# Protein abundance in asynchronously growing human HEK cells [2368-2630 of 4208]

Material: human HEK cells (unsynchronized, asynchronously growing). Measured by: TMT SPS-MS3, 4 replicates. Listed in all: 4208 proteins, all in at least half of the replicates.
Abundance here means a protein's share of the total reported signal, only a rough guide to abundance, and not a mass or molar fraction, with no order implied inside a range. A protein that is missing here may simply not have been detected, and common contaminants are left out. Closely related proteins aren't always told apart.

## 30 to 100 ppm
- AAMP, Angio-associated migratory cell protein
- ABI2, Abl interactor 2
- ACACB, Acetyl-CoA carboxylase 2
- ACSL1, Long-chain-fatty-acid--CoA ligase 1
- ADSL, Adenylosuccinate lyase
- AGFG1, Arf-GAP domain and FG repeat-containing protein 1
- AKAP13, A-kinase anchor protein 13
- ALDH4A1, Delta-1-pyrroline-5-carboxylate dehydrogenase, mitochondrial
- ALG2, Alpha-1,3/1,6-mannosyltransferase ALG2
- ANKLE2, Ankyrin repeat and LEM domain-containing protein 2
- ANO10, Anoctamin-10
- AP2S1, AP complex subunit sigma
- ARF5, ADP-ribosylation factor 5
- ARFIP2, Arfaptin-2
- ARIH1, E3 ubiquitin-protein ligase ARIH1
- ARPC1A, Actin-related protein 2/3 complex subunit 1A
- ARPC4, Actin-related protein 2/3 complex subunit 4
- ATP5ME, ATP synthase F(0) complex subunit e, mitochondrial
- ATR, Serine/threonine-protein kinase ATR
- BLVRB, Flavin reductase (NADPH)
- C19orf70, MICOS complex subunit MIC13
- C1orf122, Uncharacterized protein C1orf122
- CAMK4, Calcium/calmodulin-dependent protein kinase type IV
- CBFB, Core-binding factor subunit beta
- CBL, E3 ubiquitin-protein ligase CBL
- CCNB1, G2/mitotic-specific cyclin-B1
- CD81, Tetraspanin
- CDC123, Translation initiation factor eIF2 assembly protein
- CDC40, Pre-mRNA-processing factor 17
- CDK5RAP1, Mitochondrial tRNA methylthiotransferase CDK5RAP1
- CEP131, Centrosomal protein of 131 kDa
- CFAP298, Cilia- and flagella-associated protein 298
- CHMP5, Charged multivesicular body protein 5
- CHMP7, Charged multivesicular body protein 7
- CHURC1-FNTB, Protein farnesyltransferase subunit beta
- CKAP2, Cytoskeleton-associated protein 2
- CNBP, CCHC-type zinc finger nucleic acid binding protein
- COG1, Conserved oligomeric Golgi complex subunit 1
- COMMD3-BMI1, COMMD3-BMI1 readthrough
- COPS3, COP9 signalosome complex subunit 3
- COPS6, COP9 signalosome complex subunit 6
- COX6C, Cytochrome c oxidase subunit 6C
- CREBBP, CREB-binding protein
- CRIP2, Cysteine-rich protein 2
- CRTAP, Cartilage-associated protein
- CTBP2, C-terminal-binding protein 2
- DCAF1, DDB1- and CUL4-associated factor 1
- DDX52, Probable ATP-dependent RNA helicase DDX52
- DDX54, ATP-dependent RNA helicase DDX54
- DDX55, ATP-dependent RNA helicase DDX55
- DGLUCY, D-glutamate cyclase, mitochondrial
- DHCR24, Delta(24)-sterol reductase
- DIP2B, Disco-interacting protein 2 homolog B
- DNAJC11, DnaJ homolog subfamily C member 11
- DNPEP, Aspartyl aminopeptidase, isoform CRA_c
- DRG2, Developmentally-regulated GTP-binding protein 2
- DUS1L, tRNA-dihydrouridine(16/17) synthase [NAD(P)(+)]-like
- DUS3L, tRNA-dihydrouridine(47) synthase [NAD(P)(+)]-like
- DUSP3, Dual specificity protein phosphatase 3
- DYNLL2, Dynein light chain 2, cytoplasmic
- ECT2, Protein ECT2
- EFNB1, Ephrin-B1
- EGFR, Epidermal growth factor receptor
- EHMT2, Histone-lysine N-methyltransferase EHMT2
- EIF2B4, Translation initiation factor eIF-2B subunit delta
- ERCC3, General transcription and DNA repair factor IIH helicase subunit XPB
- ERI3, ERI1 exoribonuclease 3
- ERLIN2, Erlin-2
- ERP44, Endoplasmic reticulum resident protein 44
- EXOC1, Exocyst complex component 1
- EXOC6B, Exocyst complex component
- EXOSC3, Exosome complex component RRP40
- FAM118B, Protein FAM118B
- FAM136A, Protein FAM136A
- FAM234A, Protein FAM234A
- FASTKD1, FAST kinase domain-containing protein 1, mitochondrial
- FIP1L1, Pre-mRNA 3'-end-processing factor FIP1
- FN3KRP, Ketosamine-3-kinase
- FPGT, Fucose-1-phosphate guanylyltransferase
- FUCA1, Tissue alpha-L-fucosidase
- GAR1, H/ACA ribonucleoprotein complex subunit 1
- GFM2, Ribosome-releasing factor 2, mitochondrial
- GLE1, mRNA export factor GLE1
- GNB2, Guanine nucleotide-binding protein G(I)/G(S)/G(T) subunit beta-2
- GPD1L, Glycerol-3-phosphate dehydrogenase 1-like protein
- GPT2, Alanine aminotransferase 2
- H3C15, Histone H3.2
- HDAC1, Histone deacetylase 1
- HGS, Hepatocyte growth factor-regulated tyrosine kinase substrate
- HLA-C, HLA class I histocompatibility antigen, C alpha chain
- HMCES, Abasic site processing protein HMCES
- HMMR, Hyaluronan mediated motility receptor
- HPCAL1, Hippocalcin-like protein 1
- HS1BP3, HCLS1-binding protein 3
- HSPA13, Heat shock 70 kDa protein 13
- IMP3, U3 small nucleolar ribonucleoprotein protein IMP3
- INCENP, Inner centromere protein
- INTS3, Integrator complex subunit 3
- INTS7, Integrator complex subunit 7
- INTS8, Integrator complex subunit 8
- IP6K1, Inositol hexakisphosphate kinase 1
- ITCH, E3 ubiquitin-protein ligase Itchy homolog
- IVD, Isovaleryl-CoA dehydrogenase, mitochondrial
- JMJD6, Bifunctional arginine demethylase and lysyl-hydroxylase JMJD6
- KDM1B, Lysine-specific histone demethylase 1B
- KDM2A, Lysine-specific demethylase 2A
- KIF20A, Kinesin-like protein KIF20A
- KNL1, Outer kinetochore KNL1 complex subunit KNL1
- KNTC1, Kinetochore-associated protein 1
- KYAT3, Kynurenine--oxoglutarate transaminase 3
- LHPP, Phospholysine phosphohistidine inorganic pyrophosphate phosphatase
- LMBRD2, G-protein coupled receptor-associated protein LMBRD2
- LRSAM1, E3 ubiquitin-protein ligase LRSAM1
- LYN, Tyrosine-protein kinase Lyn
- MARS2, Methionine--tRNA ligase, mitochondrial
- MBD3, Methyl-CpG-binding domain protein 3
- MBNL1, Muscleblind-like protein 1
- MECP2, Methyl-CpG-binding protein 2
- MEPCE, 7SK snRNA methylphosphate capping enzyme
- METTL16, RNA N(6)-adenosine-methyltransferase METTL16
- METTL17, Ribosome assembly protein METTL17, mitochondrial
- MIER1, Mesoderm induction early response protein 1
- MINK1, Misshapen-like kinase 1
- MORF4L1, cDNA FLJ38504 fis, clone HCHON2000156, highly similar to Mortality factor 4-like protein 1
- MPDZ, Multiple PDZ domain protein
- MRPL10, Large ribosomal subunit protein uL10m
- MRPL17, Large ribosomal subunit protein bL17m
- MRPL20, Large ribosomal subunit protein bL20m
- MRPL24, Large ribosomal subunit protein uL24m
- MRPL33, Large ribosomal subunit protein bL33m
- MRPL38, Large ribosomal subunit protein mL38
- MRPL48, Large ribosomal subunit protein mL48
- MRPL49, Large ribosomal subunit protein mL49
- MYD88, Myeloid differentiation primary response protein MyD88
- MYL6B, Myosin light chain 6B
- MYO18A, Unconventional myosin-XVIIIa
- MYO9A, Unconventional myosin-IXa
- NCK2, Cytoplasmic protein NCK2
- NCSTN, Nicastrin
- NDUFA8, NADH dehydrogenase [ubiquinone] 1 alpha subcomplex subunit 8
- NDUFAF4, NADH dehydrogenase [ubiquinone] 1 alpha subcomplex assembly factor 4
- NEMF, Ribosome quality control complex subunit NEMF
- NFS1, Cysteine desulfurase
- NHSL3, NHS-like protein 3
- NIPSNAP2, Protein NipSnap homolog 2
- NLRP2, NACHT, LRR and PYD domains-containing protein 2
- NOL9, Polynucleotide 5'-hydroxyl-kinase NOL9
- NUP35, Nucleoporin NUP35
- NUTF2, Nuclear transport factor 2
- OSBPL9, Oxysterol-binding protein-related protein 9
- OTUB1, Ubiquitin thioesterase OTUB1
- PAK4, Serine/threonine-protein kinase PAK 4
- PARP14, Protein mono-ADP-ribosyltransferase PARP14
- PDCD10, Programmed cell death protein 10
- PDCD4, Programmed cell death protein 4
- PHAX, Phosphorylated adapter RNA export protein
- PIP4K2B, Phosphatidylinositol 5-phosphate 4-kinase type-2 beta
- PITPNA, Phosphatidylinositol transfer protein alpha isoform
- PLXNB2, Plexin-B2
- POLA2, DNA polymerase alpha subunit B
- POLD2, DNA polymerase delta subunit 2
- POLDIP3, Polymerase delta-interacting protein 3
- POLR1C, DNA-directed RNA polymerases I and III subunit RPAC1
- PPIE, Peptidyl-prolyl cis-trans isomerase E
- PPL, Periplakin
- PPP1CB, Serine/threonine-protein phosphatase PP1-beta catalytic subunit
- PPP4C, Serine/threonine-protein phosphatase 4 catalytic subunit
- PPP4R1, Serine/threonine-protein phosphatase 4 regulatory subunit 1
- PRCP, Lysosomal Pro-X carboxypeptidase
- PRKAB2, 5'-AMP-activated protein kinase subunit beta-2
- PRKD2, Serine/threonine-protein kinase D2
- PSMB6, Proteasome subunit beta type-6
- PSPH, Phosphoserine phosphatase
- PSTPIP2, Proline-serine-threonine phosphatase-interacting protein 2
- PTGR2, Prostaglandin reductase 2
- PTRHD1, Putative peptidyl-tRNA hydrolase PTRHD1
- PYCR3, Pyrroline-5-carboxylate reductase
- QRICH1, Transcriptional regulator QRICH1
- QSER1, Glutamine and serine-rich protein 1
- RAB11FIP1, Rab11 family-interacting protein 1
- RAB27A, Ras-related protein Rab-27A
- RAB2A, Ras-related protein Rab-2A
- RAB3D, Ras-related protein Rab-3D
- RAB4A, Ras-related protein Rab-4A
- RABEP1, Rab GTPase-binding effector protein 1
- RABGGTB, Geranylgeranyl transferase type-2 subunit beta
- RAD50, DNA repair protein RAD50
- RBBP5, Retinoblastoma-binding protein 5
- RBBP9, Serine hydrolase RBBP9
- RBM34, RNA-binding protein 34
- RDH13, Retinol dehydrogenase 13
- RNF213, E3 ubiquitin-protein ligase RNF213
- RPL31, Large ribosomal subunit protein eL31
- RPL37A, Large ribosomal subunit protein eL43
- RPS19BP1, Active regulator of SIRT1
- RRP9, U3 small nucleolar RNA-interacting protein 2
- SAAL1, Protein SAAL1
- SCAMP3, Secretory carrier-associated membrane protein 3
- SCRIB, Protein scribble homolog
- SDF4, 45 kDa calcium-binding protein
- SEC16A, Protein transport protein Sec16A
- SKA1, SKA complex subunit 1
- SKIC3, Superkiller complex protein 3
- SLC25A13, Electrogenic aspartate/glutamate antiporter SLC25A13, mitochondrial
- SMARCE1, SWI/SNF-related matrix-associated actin-dependent regulator of chromatin subfamily E member 1
- SMIM12, Small integral membrane protein 12
- SMN1, Survival motor neuron protein
- SNRPG, Small nuclear ribonucleoprotein G
- SNX4, Sorting nexin-4
- SPAG1, Sperm-associated antigen 1
- SPCS3, Signal peptidase complex subunit 3
- SRC, Proto-oncogene tyrosine-protein kinase Src
- SRPK2, SRSF protein kinase 2
- SRSF3, Serine/arginine-rich splicing factor 3
- SRSF5, Serine/arginine-rich splicing factor 5
- SRSF9, Serine/arginine-rich splicing factor 9
- SRXN1, Sulfiredoxin-1
- SSR4, Translocon-associated protein subunit delta
- STOM, Stomatin
- SUMO3, Small ubiquitin-related modifier 3
- SURF1, Surfeit locus protein 1
- TAF4, Transcription initiation factor TFIID subunit 4
- TAOK1, Serine/threonine-protein kinase TAO1
- TARS2, Threonine--tRNA ligase, mitochondrial
- TBC1D24, TBC1 domain family member 24
- TERF2, Telomeric repeat-binding factor 2
- TFB1M, Dimethyladenosine transferase 1, mitochondrial
- TFCP2, Alpha-globin transcription factor CP2
- THOC3, THO complex subunit 3
- TICAM2, TIR domain-containing adapter molecule 2
- TIMM13, Mitochondrial import inner membrane translocase subunit Tim13
- TM9SF4, Transmembrane 9 superfamily member 4
- TNFRSF10A, Tumor necrosis factor receptor superfamily member 10A
- TRABD, TraB domain-containing protein
- TRIM46, Tripartite motif-containing protein 46
- TSEN34, tRNA-splicing endonuclease subunit Sen34
- TTC4, Tetratricopeptide repeat protein 4
- TTF2, Transcription termination factor 2
- TXNDC9, Thioredoxin domain-containing protein 9
- TYMP, Thymidine phosphorylase
- UBR7, Putative E3 ubiquitin-protein ligase UBR7
- UFSP2, Ufm1-specific protease 2
- UPF3B, Regulator of nonsense transcripts 3B
- UQCRB, Cytochrome b-c1 complex subunit 7
- USP19, Ubiquitin carboxyl-terminal hydrolase 19
- UTP3, Something about silencing protein 10
- VARS2, Valine--tRNA ligase, mitochondrial
- VAT1L, Synaptic vesicle membrane protein VAT-1 homolog-like
- VPS26B, Vacuolar protein sorting-associated protein 26B
- VPS35L, VPS35 endosomal protein sorting factor-like
- VPS51, Vacuolar protein sorting-associated protein 51 homolog
- WDFY1, WD repeat and FYVE domain-containing protein 1
- WDR48, WD repeat-containing protein 48
- YARS2, Tyrosine--tRNA ligase, mitochondrial
- YBEY, Endoribonuclease YbeY
- YES1, Tyrosine-protein kinase
- YTHDF3, YTH domain-containing family protein 3
- YY1, Transcriptional repressor protein YY1
- ZC2HC1A, Zinc finger C2HC domain-containing protein 1A
- ZCCHC9, Zinc finger CCHC domain-containing protein 9
- ZFYVE16, Zinc finger FYVE domain-containing protein 16
- ZMYM4, Zinc finger MYM-type protein 4
- ZNF638, Zinc finger protein 638